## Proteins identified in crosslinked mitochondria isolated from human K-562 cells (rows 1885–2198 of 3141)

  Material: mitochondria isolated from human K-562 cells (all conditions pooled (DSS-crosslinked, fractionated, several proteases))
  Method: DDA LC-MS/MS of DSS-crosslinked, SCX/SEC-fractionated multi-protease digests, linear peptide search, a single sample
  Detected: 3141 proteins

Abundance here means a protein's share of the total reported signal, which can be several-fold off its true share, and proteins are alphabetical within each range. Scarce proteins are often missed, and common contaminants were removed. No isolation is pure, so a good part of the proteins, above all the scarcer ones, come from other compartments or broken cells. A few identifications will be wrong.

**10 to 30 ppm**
Alanine--tRNA ligase, cytoplasmic (AARS1) [P49588]; Monoacylglycerol lipase ABHD6 (ABHD6) [Q9BV23]; Alpha-actinin-1 (ACTN1) [P12814]; 5-aminolevulinate synthase, erythroid-specific, mitochondrial (ALAS2) [P22557]; Rho GDP-dissociation inhibitor 1 (ARHGDIA) [P52565]; Autophagy-related protein 9A (ATG9A) [Q7Z3C6]; ATR-interacting protein (ATRIP) [Q8WXE1]; Large proline-rich protein BAG6 (BAG6) [P46379]; Breakpoint cluster region protein (BCR) [P11274]; UPF0449 protein C19orf25 (C19orf25) [Q9UFG5]; Complement decay-accelerating factor (CD55) [P08174]; SLAM family member 5 (CD84) [Q9UIB8]; Hsp90 co-chaperone Cdc37 (CDC37) [Q16543]; Cocaine esterase (CES2) [O00748]; Chondroitin sulfate synthase 2 (CHPF) [Q8IZ52]; Citron Rho-interacting kinase (CIT) [O14578]; Chloride intracellular channel protein 5 (CLIC5) [Q9NZA1]; Calponin-1 (CNN1) [P51911].
Protein CREG1 (CREG1) [O75629]; DnaJ homolog subfamily B member 1 (DNAJB1) [P25685]; DnaJ homolog subfamily C member 7 (DNAJC7) [Q99615]; Dedicator of cytokinesis protein 8 (DOCK8) [Q8NF50]; Elongation factor 1-delta (EEF1D) [P29692]; Eukaryotic translation initiation factor 4 gamma 1 (EIF4G1) [Q04637]; Eukaryotic translation initiation factor 5A-2 (EIF5A2/EIF5AL1/EIF5A) [Q9GZV4]; Exostosin-like 2 (EXTL2) [Q9UBQ6]; Ubiquitin-like FUBI-ribosomal protein eS30 fusion protein (FAU) [P62861]; rRNA 2'-O-methyltransferase fibrillarin (FBL) [P22087]; Cytokine-like nuclear factor N-PAC (GLYR1) [Q49A26]; Heterogeneous nuclear ribonucleoprotein A/B (HNRNPAB) [Q99729]; Heterogeneous nuclear ribonucleoprotein L (HNRNPL) [P14866]; Leucine-rich repeat-containing protein 57 (LRRC57) [Q8N9N7]; Mannosyl-oligosaccharide 1,2-alpha-mannosidase IB (MAN1A2) [O60476]; Methionine--tRNA ligase, cytoplasmic (MARS1) [P56192]; Calcium uniporter regulatory subunit MCUb, mitochondrial (MCUB) [Q9NWR8]; Malate dehydrogenase, cytoplasmic (MDH1) [P40925].
MTOR-associated protein MEAK7 (MEAK7) [Q6P9B6]; Alpha-1,6-mannosyl-glycoprotein 2-beta-N-acetylglucosaminyltransferase (MGAT2) [Q10469]; NAD(P)H-hydrate epimerase (NAXE) [Q8NCW5]; Condensin-2 complex subunit G2 (NCAPG2) [Q86XI2]; Nucleoporin NDC1 (NDC1) [Q9BTX1]; Protein Niban 2 (NIBAN2) [Q96TA1]; Serine/threonine-protein kinase OSR1 (OXSR1) [O95747]; Prenylcysteine oxidase 1-like (PCYOX1L) [Q8NBM8]; Serine/threonine-protein kinase PLK1 (PLK1) [P53350]; Plexin-B2 (PLXNB2) [O15031]; GDP-fucose protein O-fucosyltransferase 2 (POFUT2) [Q9Y2G5]; Inorganic pyrophosphatase (PPA1) [Q15181]; Liprin-alpha-2 (PPFIA2) [O75334]; Proteasome subunit alpha type-5 (PSMA5) [P28066]; 26S proteasome regulatory subunit 6B (PSMC4) [P43686]; Prostaglandin E synthase 3 (PTGES3) [Q15185]; Tyrosine-protein phosphatase non-receptor type 2 (PTPN2) [P17706]; Glutamine--tRNA ligase (QARS1) [P47897].
Ras-related protein Rab-4A (RAB4A) [P20338]; Rac GTPase-activating protein 1 (RACGAP1) [Q9H0H5]; Retinol dehydrogenase 10 (RDH10) [Q8IZV5]; Receptor expression-enhancing protein 6 (REEP6) [Q96HR9]; Replication protein A 32 kDa subunit (RPA2) [P15927]; Neuroserpin (SERPINI1) [Q99574]; Sideroflexin-5 (SFXN5) [Q8TD22]; Mitochondrial outer membrane protein SLC25A46 (SLC25A46) [Q96AG3]; Sphingomyelin phosphodiesterase 4 (SMPD4) [Q9NXE4]; Protein spinster homolog 1 (SPNS1) [Q9H2V7]; Spectrin beta chain, non-erythrocytic 2 (SPTBN2) [O15020]; SRSF protein kinase 1 (SRPK1) [Q96SB4]; Stimulator of interferon genes protein (STING1) [Q86WV6]; Transmembrane channel-like protein 6 (TMC6) [Q7Z403]; Transmembrane protein 177 (TMEM177) [Q53S58]; Thymosin beta-4 (TMSB4X) [P62328]; Tumor necrosis factor receptor superfamily member 10A (TNFRSF10A) [O00220]; Tumor necrosis factor receptor superfamily member 10B (TNFRSF10B) [O14763].
Transportin-1 (TNPO1) [Q92973]; DNA topoisomerase 3-alpha (TOP3A) [Q13472]; Transcription termination factor 2 (TTF2) [Q9UNY4]; Ubiquitin-conjugating enzyme E2 N (UBE2N) [P61088].

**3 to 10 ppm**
ATP-binding cassette sub-family C member 10 (ABCC10) [Q5T3U5]; ATP-binding cassette sub-family C member 5 (ABCC5) [O15440]; Putative protein-lysine deacylase ABHD14B (ABHD14B) [Q96IU4]; 1-acylglycerol-3-phosphate O-acyltransferase ABHD5 (ABHD5) [Q8WTS1]; Long-chain-fatty-acid--CoA ligase 6 (ACSL6) [Q9UKU0]; Gamma-adducin (ADD3) [Q9UEY8]; Afadin (AFDN) [P55196]; Arf-GAP domain and FG repeat-containing protein 1 (AGFG1) [P52594]; 1-acyl-sn-glycerol-3-phosphate acyltransferase beta (AGPAT2) [O15120]; Aldo-keto reductase family 1 member A1 (AKR1A1) [P14550]; Ankyrin repeat domain-containing protein 46 (ANKRD46) [Q86W74].
Annexin A7 (ANXA7) [P20073]; Rho GTPase-activating protein 1 (ARHGAP1) [Q07960]; Rho guanine nucleotide exchange factor 2 (ARHGEF2) [Q92974]; ADP-ribosylation factor-like protein 2 (ARL2) [P36404]; Actin-related protein 2/3 complex subunit 3 (ARPC3) [O15145]; Asparagine synthetase [glutamine-hydrolyzing] (ASNS) [P08243]; V-type proton ATPase 116 kDa subunit a 2 (ATP6V0A2) [Q9Y487]; Small ribosomal subunit protein mS38 (AURKAIP1) [Q9NWT8]; B-cell receptor-associated protein 29 (BCAP29) [Q9UHQ4]; BET1 homolog (BET1) [O15155]; BMP-2-inducible protein kinase (BMP2K) [Q9NSY1].
BLOC-1-related complex subunit 6 (BORCS6) [Q96GS4]; BLOC-1-related complex subunit 8 (BORCS8) [Q96FH0]; Golgi-resident adenosine 3',5'-bisphosphate 3'-phosphatase (BPNT2) [Q9NX62]; Bombesin receptor-activated protein C6orf89 (C6orf89) [Q6UWU4]; Carbonic anhydrase-related protein (CA8) [P35219]; F-actin-capping protein subunit beta (CAPZB) [P47756]; Coiled-coil domain-containing protein 8 (CCDC8) [Q9H0W5]; Membrane cofactor protein (CD46) [P15529]; Lymphocyte function-associated antigen 3 (CD58) [P19256]; Cdc42 effector protein 1 (CDC42EP1) [Q00587]; Cyclin-dependent kinase 2 (CDK2) [P24941].
Protein CDV3 homolog (CDV3) [Q9UKY7]; Cadherin EGF LAG seven-pass G-type receptor 2 (CELSR2) [Q9HCU4]; Cell surface hyaluronidase CEMIP2 (CEMIP2) [Q9UHN6]; Centrosomal protein of 152 kDa (CEP152) [O94986]; Choline/ethanolaminephosphotransferase 1 (CEPT1) [Q9Y6K0]; Cytosolic non-specific dipeptidase (CNDP2) [Q96KP4]; Calponin-2 (CNN2) [Q99439]; Consortin (CNST) [Q6PJW8]; Carboxypeptidase Q (CPQ) [Q9Y646]; Carbamoyl-phosphate synthase [ammonia], mitochondrial (CPS1) [P31327]; Carnitine O-acetyltransferase (CRAT) [P43155].
Di-N-acetylchitobiase (CTBS) [Q01459]; Dynactin subunit 1 (DCTN1) [Q14203]; Putative hydrolase DDAH2 (DDAH2) [O95865]; D-dopachrome decarboxylase (DDT/DDTL) [P30046]; Probable ATP-dependent RNA helicase DDX17 (DDX17) [Q92841]; Probable ATP-dependent RNA helicase DDX5 (DDX5) [P17844]; Probable ATP-dependent RNA helicase DDX6 (DDX6) [P26196]; D-glutamate cyclase, mitochondrial (DGLUCY) [Q7Z3D6]; Deoxyguanosine kinase, mitochondrial (DGUOK) [Q16854]; Disks large homolog 3 (DLG3) [Q92796]; DnaJ homolog subfamily C member 13 (DNAJC13) [O75165].
Desmocollin-2 (DSC2) [Q02487]; Cytoplasmic dynein 1 intermediate chain 2 (DYNC1I2) [Q13409]; Cytoplasmic dynein 1 light intermediate chain 1 (DYNC1LI1) [Q9Y6G9]; ER degradation-enhancing alpha-mannosidase-like protein 2 (EDEM2) [Q9BV94]; 116 kDa U5 small nuclear ribonucleoprotein component (EFTUD2) [Q15029]; Eukaryotic translation initiation factor 1 (EIF1) [P41567]; Eukaryotic translation initiation factor 3 subunit A (EIF3A) [Q14152]; Eukaryotic translation initiation factor 3 subunit C (EIF3C/EIF3CL) [Q99613]; Eukaryotic translation initiation factor 3 subunit D (EIF3D) [O15371]; Eukaryotic translation initiation factor 3 subunit F (EIF3F) [O00303]; Eukaryotic translation initiation factor 3 subunit G (EIF3G) [O75821].
Eukaryotic translation initiation factor 3 subunit I (EIF3I) [Q13347]; Eukaryotic translation initiation factor 3 subunit K (EIF3K) [Q9UBQ5]; Eukaryotic translation initiation factor 5A-1 (EIF5A/EIF5A2/EIF5AL1) [P63241]; Endonuclease domain-containing 1 protein (ENDOD1) [O94919]; Epithelial cell adhesion molecule (EPCAM) [P16422]; Epsin-1 (EPN1) [Q9Y6I3]; Exostosin-2 (EXT2) [Q93063]; Exostosin-like 3 (EXTL3) [O43909]; Phenylalanine--tRNA ligase beta subunit (FARSB) [Q9NSD9]; Peptidyl-prolyl cis-trans isomerase FKBP8 (FKBP8) [Q14318]; Protein FMC1 homolog (FMC1/LUC7L2) [Q96HJ9].
Fibronectin type III domain-containing protein 3B (FNDC3B) [Q53EP0]; Far upstream element-binding protein 1 (FUBP1) [Q96AE4]; Far upstream element-binding protein 3 (FUBP3) [Q96I24]; Furin (FURIN) [P09958]; N-acetylgalactosamine-6-sulfatase (GALNS) [P34059]; Polypeptide N-acetylgalactosaminyltransferase 12 (GALNT12) [Q8IXK2]; N-acetylgalactosaminyltransferase 7 (GALNT7) [Q86SF2]; Glutamyl-tRNA(Gln) amidotransferase subunit C, mitochondrial (GATC) [O43716]; Glutathione hydrolase 7 (GGT7) [Q9UJ14]; Beta-galactosidase-1-like protein 2 (GLB1L2) [Q8IW92]; Guanine nucleotide-binding protein G(I)/G(S)/G(O) subunit gamma-12 (GNG12) [Q9UBI6].
Golgin subfamily A member 7 (GOLGA7) [Q7Z5G4]; Golgi membrane protein 1 (GOLM1) [Q8NBJ4]; Platelet glycoprotein V (GP5) [P40197]; Glycerol-3-phosphate acyltransferase 3 (GPAT3) [Q53EU6]; Glucose-6-phosphate isomerase (GPI) [P06744]; Growth factor receptor-bound protein 2 (GRB2) [P62993]; Glutathione S-transferase omega-1 (GSTO1) [P78417]; Putative GTP-binding protein 6 (GTPBP6) [O43824]; Vigilin (HDLBP) [Q00341]; MTRF1L release factor glutamine methyltransferase (HEMK1) [Q9Y5R4]; Heterogeneous nuclear ribonucleoprotein A3 (HNRNPA3) [P51991].
Heterogeneous nuclear ribonucleoprotein F (HNRNPF) [P52597]; (3R)-3-hydroxyacyl-CoA dehydrogenase (HSD17B8) [Q92506]; Hyaluronidase-2 (HYAL2) [Q12891]; Iron-sulfur cluster assembly 1 homolog, mitochondrial (ISCA1) [Q9BUE6]; Voltage-gated inwardly rectifying potassium channel KCNH2 (KCNH2) [Q12809]; La-related protein 1 (LARP1) [Q6PKG0]; La-related protein 7 (LARP7) [Q4G0J3]; Delta(14)-sterol reductase LBR (LBR) [Q14739]; Leptin receptor (LEPR) [P48357]; Protein lin-28 homolog B (LIN28B) [Q6ZN17]; Acyl-CoA:lysophosphatidylglycerol acyltransferase 1 (LPGAT1) [Q92604].
Volume-regulated anion channel subunit LRRC8C (LRRC8C) [Q8TDW0]; Latent-transforming growth factor beta-binding protein 4 (LTBP4) [Q8N2S1]; Dolichyl-diphosphooligosaccharide--protein glycosyltransferase subunit MAGT1 (MAGT1) [Q9H0U3]; Glycoprotein endo-alpha-1,2-mannosidase (MANEA) [Q5SRI9]; Mitogen-activated protein kinase kinase kinase kinase 4 (MAP4K4) [O95819]; Mitogen-activated protein kinase 1 (MAPK1) [P28482]; DNA replication licensing factor MCM4 (MCM4) [P33991]; Multiple epidermal growth factor-like domains protein 8 (MEGF8) [Q7Z7M0]; Methionine aminopeptidase 2 (METAP2) [P50579]; tRNA N(3)-cytidine methyltransferase METTL8, mitochondrial (METTL8) [Q9H825]; Vacuolar fusion protein MON1 homolog A (MON1A) [Q86VX9].
Helicase MOV-10 (MOV10) [Q9HCE1]; Small ribosomal subunit protein uS14m (MRPS14) [O60783]; Transcription termination factor 1, mitochondrial (MTERF1) [Q99551]; Transcription termination factor 2, mitochondrial (MTERF2) [Q49AM1]; Methionyl-tRNA formyltransferase, mitochondrial (MTFMT) [Q96DP5]; Mitochondrial fission regulator 1 (MTFR1) [Q15390]; Mitochondrial fission regulator 2 (MTFR2) [Q6P444]; 5-formyltetrahydrofolate cyclo-ligase (MTHFS) [P49914]; Matrix remodeling-associated protein 8 (MXRA8) [Q9BRK3]; Alpha-N-acetylglucosaminidase (NAGLU) [P54802]; Nucleosome assembly protein 1-like 4 (NAP1L4) [Q99733].
Protein NDRG3 (NDRG3) [Q9UGV2]; Nischarin (NISCH) [Q9Y2I1]; Nocturnin (NOCT) [Q9UK39]; Nuclear mitotic apparatus protein 1 (NUMA1) [Q14980]; Nucleoporin Nup43 (NUP43) [Q8NFH3]; Nuclear pore complex protein Nup93 (NUP93) [Q8N1F7]; Optic atrophy 3 protein (OPA3) [Q9H6K4]; Oxysterol-binding protein 1 (OSBP) [P22059]; Ubiquitin thioesterase OTUB1 (OTUB1) [Q96FW1]; Protein kinase C and casein kinase substrate in neurons protein 3 (PACSIN3) [Q9UKS6]; Serine/threonine-protein kinase PAK 2 (PAK2) [Q13177].
Pre-B-cell leukemia transcription factor-interacting protein 1 (PBXIP1) [Q96AQ6]; Pericentrin (PCNT) [O95613]; PDZ and LIM domain protein 1 (PDLIM1) [O00151]; Peroxisomal membrane protein PEX16 (PEX16) [Q9Y5Y5]; Peroxisome assembly protein 26 (PEX26) [Q7Z412]; D-3-phosphoglycerate dehydrogenase (PHGDH) [O43175]; Phosphatidylinositol 4-kinase alpha (PI4KA) [P42356]; GPI ethanolamine phosphate transferase 3, catalytic subunit (PIGO) [Q8TEQ8]; Phosphatidylinositol 5-phosphate 4-kinase type-2 beta (PIP4K2B) [P78356]; Phosphatidylinositol 5-phosphate 4-kinase type-2 gamma (PIP4K2C) [Q8TBX8]; 1-phosphatidylinositol 4,5-bisphosphate phosphodiesterase delta-1 (PLCD1) [P51178].
Plexin-D1 (PLXND1) [Q9Y4D7]; Podocalyxin (PODXL) [O00592]; Protein O-linked-mannose beta-1,4-N-acetylglucosaminyltransferase 2 (POMGNT2) [Q8NAT1]; Protein O-mannosyl-transferase 1 (POMT1) [Q9Y6A1]; Serum paraoxonase/arylesterase 2 (PON2) [Q15165]; Amidophosphoribosyltransferase (PPAT) [Q06203]; Ribose-phosphate pyrophosphokinase 1 (PRPS1/PRPS1L1/PRPS2) [P60891]; Proteasome subunit alpha type-1 (PSMA1) [P25786]; Proteasome subunit alpha type-7 (PSMA7/PSMA8) [O14818]; 26S proteasome regulatory subunit 7 (PSMC2) [P35998]; 26S proteasome non-ATPase regulatory subunit 11 (PSMD11) [O00231].
26S proteasome non-ATPase regulatory subunit 2 (PSMD2) [Q13200]; Receptor-type tyrosine-protein phosphatase eta (PTPRJ) [Q12913]; Putative peptidyl-tRNA hydrolase PTRHD1 (PTRHD1) [Q6GMV3]; Rab3 GTPase-activating protein catalytic subunit (RAB3GAP1) [Q15042]; Arginine--tRNA ligase, cytoplasmic (RARS1) [P54136]; Protein RCC2 (RCC2) [Q9P258]; Rhomboid-related protein 4 (RHBDD1) [Q8TEB9]; Rho-related BTB domain-containing protein 3 (RHOBTB3) [O94955]; Regulator of microtubule dynamics protein 1 (RMDN1) [Q96DB5]; Tyrosine-protein kinase transmembrane receptor ROR2 (ROR2) [Q01974]; Small ribosomal subunit protein eS24 (RPS24) [P62847].
Ras-related protein R-Ras (RRAS) [P10301]; Ras suppressor protein 1 (RSU1) [Q15404]; SAM domain-containing protein SAMSN-1 (SAMSN1) [Q9NSI8]; Secretory carrier-associated membrane protein 1 (SCAMP1) [O15126]; Pigment epithelium-derived factor (SERPINF1) [P36955]; Leucine-rich repeat protein SHOC-2 (SHOC2) [Q9UQ13]; Sedoheptulokinase (SHPK) [Q9UHJ6]; Sodium-dependent phosphate transporter 1 (SLC20A1) [Q8WUM9]; Mitoferrin-1 (SLC25A37) [Q9NYZ2]; Solute carrier family 35 member E1 (SLC35E1) [Q96K37]; Zinc transporter SLC39A7 (SLC39A7) [Q92504].
Large neutral amino acids transporter small subunit 3 (SLC43A1) [O75387]; Equilibrative nucleobase transporter 1 (SLC43A3) [Q8NBI5]; High affinity cationic amino acid transporter 1 (SLC7A1) [P30825]; Synaptosomal-associated protein 47 (SNAP47) [Q5SQN1]; Sorting nexin-11 (SNX11) [Q9Y5W9]; Spartin (SPART) [Q8N0X7]; Sterol regulatory element-binding protein 1 (SREBF1) [P36956]; Signal recognition particle 14 kDa protein (SRP14) [P37108]; Signal recognition particle 19 kDa protein (SRP19) [P09132]; Signal recognition particle subunit SRP54 (SRP54) [P61011]; Serine/arginine-rich splicing factor 1 (SRSF1) [Q07955].
Double-stranded RNA-binding protein Staufen homolog 1 (STAU1) [O95793]; Stromal interaction molecule 2 (STIM2) [Q9P246]; Stathmin (STMN1) [P16949]; Stonin-2 (STON2) [Q8WXE9]; Striatin (STRN) [O43815]; Syntaxin-17 (STX17) [P56962]; Syntaxin-6 (STX6) [O43752]; Syntaxin-binding protein 5 (STXBP5) [Q5T5C0]; Sulfite oxidase, mitochondrial (SUOX) [P51687]; Surfeit locus protein 4 (SURF4) [O15260]; Tafazzin (TAFAZZIN) [Q16635].
Serine/threonine-protein kinase TAO1 (TAOK1) [Q7L7X3]; Ribosome quality control complex subunit TCF25 (TCF25) [Q9BQ70]; Transferrin receptor protein 2 (TFR2) [Q9UP52]; Voltage-gated monoatomic cation channel TMEM109 (TMEM109) [Q9BVC6]; Transmembrane protein 41B (TMEM41B) [Q5BJD5]; Thiol S-methyltransferase TMT1A (TMT1A) [Q9H8H3]; Tumor necrosis factor ligand superfamily member 9 (TNFSF9) [P41273]; TRAF2 and NCK-interacting protein kinase (TNIK) [Q9UKE5]; TOM1-like protein 2 (TOM1L2) [Q6ZVM7]; Mitochondrial import receptor subunit TOM6 homolog (TOMM6) [Q96B49]; Two pore channel protein 1 (TPCN1) [Q9ULQ1].
Transformer-2 protein homolog beta (TRA2B) [P62995]; E3 ubiquitin-protein ligase TRIM13 (TRIM13) [O60858]; Tetratricopeptide repeat protein 13 (TTC13) [Q8NBP0]; Splicing factor U2AF 35 kDa subunit (U2AF1) [Q01081]; Ubiquitin-like modifier-activating enzyme 1 (UBA1) [P22314]; Ubiquitin-associated domain-containing protein 2 (UBAC2) [Q8NBM4]; Ubiquitin-conjugating enzyme E2 J1 (UBE2J1) [Q9Y385]; Ubiquitin carboxyl-terminal hydrolase 14 (USP14) [P54578]; Utrophin (UTRN) [P46939]; Vesicle-associated membrane protein 4 (VAMP4) [O75379]; Serine/threonine-protein kinase VRK1 (VRK1) [Q99986].
von Willebrand factor D and EGF domain-containing protein (VWDE) [Q8N2E2]; WD repeat and FYVE domain-containing protein 1 (WDFY1) [Q8IWB7]; tRNA (34-2'-O)-methyltransferase regulator WDR6 (WDR6) [Q9NNW5]; Tyrosine-protein kinase Yes (YES1) [P07947]; Protein YIPF5 (YIPF5) [Q969M3]; Zinc finger CCCH domain-containing protein 15 (ZC3H15) [Q8WU90]; Palmitoyltransferase ZDHHC18 (ZDHHC18) [Q9NUE0].